## Ppm1e (Protein phosphatase 1E) in Mus musculus [Q80TL0]

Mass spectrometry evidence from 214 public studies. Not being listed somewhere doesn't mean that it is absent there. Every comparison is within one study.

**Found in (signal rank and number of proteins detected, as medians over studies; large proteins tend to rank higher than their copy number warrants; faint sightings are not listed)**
- olfactory bulb  no. 200 of 3600 (3 studies, 190 to 320)
- hippocampus  no. 580 of 4100 (47 studies, middle half 410 to 820)
- corpus callosum  no. 750 of 5100 (2 studies, 730 to 760)
- dentate gyrus  no. 760 of 3800 (2 studies, 740 to 780)
- cortex  no. 720 of 3400 (4 studies, 620 to 1900)
- hippocampal CA pyramidal cell layer  no. 820 of 3800 (1 study)
- frontal cortex  no. 920 of 4200 (3 studies, 360 to 1300)
- medial prefrontal cortex  no. 710 of 2400 (1 study)
- thalamus  no. 1100 of 5200 (2 studies, 950 to 1200)
- brain interstitial fluid  no. 350 of 510 (1 study)
- cerebral cortex  no. 1000 of 4500 (15 studies, middle half 850 to 1200)
- cultured hippocampal neurons  no. 1000 of 4400 (1 study)
- brain  no. 1100 of 4700 (44 studies, middle half 820 to 1500)
- primary neurons  no. 1500 of 9200 (1 study)
- cortico-hippocampal neurons  no. 1000 of 3800 (1 study)
- nucleus accumbens  no. 740 of 1900 (3 studies, 530 to 1000)
- hippocampal neurons  no. 1500 of 7300 (2 studies, 1000 to 2000)
- retina  no. 1200 of 4500 (11 studies, middle half 1000 to 1300)
- dentate gyrus granule cell layer  no. 1200 of 3700 (1 study)
- forebrain excitatory neurons  no. 1400 of 4700 (1 study)
- motor cortex  no. 980 of 2100 (1 study)
- hypothalamus  no. 1700 of 6000 (7 studies, 1200 to 2400)
- cortical neurons  no. 1600 of 5200 (8 studies, middle half 1400 to 2000)
- prefrontal cortex  no. 1700 of 5600 (4 studies, 1100 to 2400)
- mixed forebrain culture  no. 1300 of 3300 (1 study)
- neural retina  no. 1800 of 6200 (2 studies, 1400 to 2300)
- brainstem  no. 1700 of 5000 (2 studies, 1600 to 1900)
- striatum  no. 1800 of 5400 (8 studies, middle half 1200 to 2500)
- cortical GFP-negative cells  no. 1800 of 4700 (1 study)
- cortical neurons (Mus musculus with West Nile virus)  no. 1800 of 4800 (1 study)
- hippocampal slice culture  no. 1100 of 1800 (1 study)
- embryonic cerebral cortex  no. 2200 of 6200 (2 studies, 1500 to 2800)
- ventral tegmental area  no. 1700 of 3200 (1 study)
- neural progenitor cells  no. 1500 of 2400 (1 study)
- peripheral nerve  no. 1700 of 2900 (1 study)
- sciatic nerve  no. 2700 of 6700 (4 studies, 1300 to 4600)
- GT1-7 cells  no. 2100 of 3700 (1 study)
- spinal cord  no. 2100 of 3500 (3 studies, 900 to 2100)
- forebrain  no. 2400 of 4700 (2 studies, 650 to 4200)
- hippocampal graft (Homo sapiens with Mus musculus)  no. 3200 of 7600 (1 study)
- neocortex  no. 2700 of 5100 (1 study)
- BV-2 cells  no. 3300 of 7100 (2 studies, 1300 to 5200)
- kidney  no. 3600 of 8200 (2 studies, 3200 to 3900)
- midbrain  no. 2800 of 5100 (1 study)
- dorsal root ganglion  no. 3500 of 7900 (3 studies, 3300 to 4100)
- cerebellum  no. 3200 of 6600 (5 studies, 1100 to 4300)
- MIN6 cells  no. 3600 of 8300 (1 study)
- cortical cultures  no. 2700 of 4200 (1 study)
- cortical cultures (Mus musculus with Human alphaherpesvirus 1)  no. 2700 of 4100 (1 study)
- mast cells  no. 3600 of 6600 (1 study)
- stomach  no. 3900 of 7700 (1 study)
- calvaria  no. 3000 of 4600 (1 study)
- astrocytes  no. 3700 of 6800 (2 studies, 3100 to 4300)
- brain endothelial cells  no. 3900 of 7200 (1 study)
- spinal cord stem cell cultures  no. 4400 of 7700 (1 study)
- pancreatic islets  no. 5300 of 8500 (2 studies, 5000 to 5700)
- thoracic aorta  no. 5200 of 7900 (1 study)
- glomeruli  no. 6300 of 9700 (1 study)

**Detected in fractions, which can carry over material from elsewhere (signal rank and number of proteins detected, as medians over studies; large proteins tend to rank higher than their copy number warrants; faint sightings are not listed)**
- hippocampus, cytosol  no. 190 of 7800 (1 study)
- cerebral cortex, cytosol  no. 280 of 8200 (1 study)
- hippocampus, soluble fraction  no. 370 of 1500 (1 study)
- hippocampus, FACS-sorted mossy fiber synaptosomes  no. 530 of 2400 (1 study)
- hippocampus, synaptosomes  no. 790 of 4900 (4 studies, 650 to 1100)
- cerebral cortex, synaptosomes  no. 920 of 6400 (2 studies, 830 to 1000)
- frontal cortex, synaptosomes  no. 660 of 3000 (1 study)
- cortical neuron neurites, neurites  no. 870 of 4500 (1 study)
- cerebral cortex, synaptoneurosomes  no. 1200 of 8600 (1 study)
- cortical neuron soma, soma  no. 1100 of 5800 (1 study)
- inferior colliculus, synaptosome-enriched P2 fraction  no. 1400 of 4700 (1 study)

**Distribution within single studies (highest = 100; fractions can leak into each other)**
- brain 100, kidney 19, liver 13
- hippocampus 100, cerebral cortex 68, cerebellum 18
- brain 100, kidney 22, liver 19
- brain 100
- dorsal spinal cord 100, sciatic nerve 72, dorsal root ganglion 33, paw skin 2
- fractions of neural stem cells: cytosol 100, whole 63, nucleus 16
- septum 100, olfactory bulb 95, hippocampus 92, frontal cortex 63, down to cerebellum 17

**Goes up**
- B cells purified from lymph nodes of adult C57BL/6 mice; anti-IgM (40 h) vs naive: 2x (n=3)
- hearts of adult C57BL/6J mice; Alpk3 W1538X mutant (control AAV9) vs wild type: 2x (n=5)
- NP-40 soluble fraction of left ventricles of 14-17 week old mice; Rbm20 P635L knock-in vs wild type: 1.7x (n=6)
- NP-40 soluble fraction of left ventricles of 14-17 week old mice; Rbm20 R636Q knock-in vs wild type: 1.7x (n=6)
- neocortex lysate of CD-1 mice; E15.5 vs E14: 2.5x (n=3)
- spleen of C57BL/6J mice; 4 weeks vs 1 week of age: 1.6x (n=10)

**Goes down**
- primary B cells from mouse lymph nodes; activated vs naive: quantified only in Naive (n=3)
- CD19+ B cells sorted from lymph nodes of adult C57BL/6 mice; LPS and IL-4 (24 h) vs naive: 1.8x (n=3)
- FACS-sorted blood progenitor cells from mice; GATA-2 -77 enhancer mutant vs wild type: 1.9x (n=3)
- sorted CD45-intermediate B220-intermediate IgM-negative pro- and pre-B cell precursors from bone marrow of mice; leukemia with homozygous mutant IL7R vs control pro/pre-B cells: quantified only in control pro/pre-B (n=3)
- C2C12 mouse myotubes; T-cadherin siRNA vs control siRNA: 1.8x (n=4)
- immortalized adult-derived mouse microglial (IMG) cells; LPS (24 h) vs untreated, in wild type cells: 1.9x (n=3)
- Lin-negative leukemia stem cells sorted from spleens of leukemic mice; Slc6a6 (TauT) knockout vs wild type: 2.6x (n=5)
- cultured primary mouse mast cells; IL-4 vs untreated: 1.7x (n=4)
- cultured primary mouse mast cells; IgE and IL-4 vs untreated: 1.7x (n=4)
- cultured primary mouse mast cells; IL-4 and IL-33 vs untreated: 1.6x (n=4)

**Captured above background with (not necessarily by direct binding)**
- pull-downs with biotinylated peptides from sciatic nerve axoplasm of mice; R3 peptide pull-down vs A3 control peptide pull-down: quantified only in R3 peptide (n=3)
- pull-downs with biotinylated peptides from sciatic nerve axoplasm of mice; R4 peptide pull-down vs N4 control peptide pull-down: quantified only in R4 peptide (n=3)
- streptavidin pull-downs from ventral midbrain of adult mice with APEX2 expressed in dopaminergic neurons; APEX2 labeling vs APEX2-negative control: quantified only in VM APEX2 (n=4)

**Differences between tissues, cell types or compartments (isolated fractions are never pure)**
- Mus musculus; brain capillary fraction vs whole brain lysate: 3.6x lower (n=4)
- Mus musculus; isolated brain endothelial cells vs full brain tissue: 67x lower (n=4)
- Mus musculus synaptic membranes; cerebellum vs hippocampus, males: 3.1x lower (n=4)
- Mus musculus; cerebellum vs frontal cortex: 3.6x lower (n=8)
- Mus musculus; dorsal spinal cord vs dorsal root ganglia: 3.1x higher (n=6)
- Mus musculus; hippocampus vs cerebral cortex: 1.9x higher (n=16)
- Mus musculus; kidney vs brain: 5.4x lower (n=2)
- Mus musculus; kidney vs brain: 4.5x lower (n=2)
- Mus musculus; liver vs brain: 7.5x lower (n=2)
- Mus musculus; liver vs brain: 5.2x lower (n=2)
- mouse neural stem cells; nucleus vs cytosol: 6.3x lower (n=4)

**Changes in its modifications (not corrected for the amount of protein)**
- S393 phosphorylation (Q80TL0): hippocampus of adult male C57BL/6N mice; pilocarpine-induced status epilepticus vs mock treatment, both 4 h after, diazepam given to both: 1.6x lower (n=4)
- S495 phosphorylation (Q80TL0): hippocampus of adult male C57BL/6N mice; pilocarpine-induced status epilepticus vs mock treatment, both 4 h after, diazepam given to both: 1.4x higher (n=4)
- S498 phosphorylation (Q80TL0): hippocampus of adult male C57BL/6N mice; pilocarpine-induced status epilepticus vs mock treatment, both 4 h after, diazepam given to both: 1.6x higher (n=4)
- S504 phosphorylation (Q80TL0): cultured hippocampal neurons from mouse embryos (DIV21); high KCl (56 mM, 5 min) vs low KCl (5.6 mM, 5 min): 1.6x higher (n=4)
- S722 phosphorylation (Q80TL0): hippocampus of adult male C57BL/6N mice; pilocarpine-induced status epilepticus vs mock treatment, both 4 h after, diazepam given to both: 1.5x lower (n=4)